# Far upstream element-binding protein 1 (B4E0X8), Homo sapiens

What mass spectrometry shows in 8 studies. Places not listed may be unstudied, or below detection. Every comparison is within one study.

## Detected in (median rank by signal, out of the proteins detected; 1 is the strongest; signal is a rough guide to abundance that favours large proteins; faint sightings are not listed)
GAMG cells	rank 370 of 7400 (1 study)
TIG-3 cells	rank 550 of 6700 (1 study)
coronary artery smooth muscle cells	rank 1100 of 4000 (1 study)
T24 cells	rank 4000 of 5700 (1 study)

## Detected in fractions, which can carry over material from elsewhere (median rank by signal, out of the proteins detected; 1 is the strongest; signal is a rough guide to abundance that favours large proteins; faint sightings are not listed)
KG-1a cells, SMA-resistant membranes	rank 260 of 2700 (1 study)
naive pluripotent stem cells, chromatin	rank 640 of 5600 (1 study)
Jurkat cells, SMA-resistant membranes	rank 450 of 1500 (1 study)

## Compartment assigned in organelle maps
nucleus	HEK293 cells

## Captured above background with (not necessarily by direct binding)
modified AMANZI A RNA pull-down vs sense control RNA pull-down [RNA pull-downs from nuclear extract of human cultured cells]: quantified only in AMANZI A modified (n=3)
unmodified AMANZI A RNA pull-down vs sense control RNA pull-down [RNA pull-downs from nuclear extract of human cultured cells]: quantified only in AMANZI A unmodified (n=3)
AMANZI G RNA pull-down vs sense control RNA pull-down [RNA pull-downs from nuclear extract of human cultured cells]: quantified only in AMANZI G (n=3)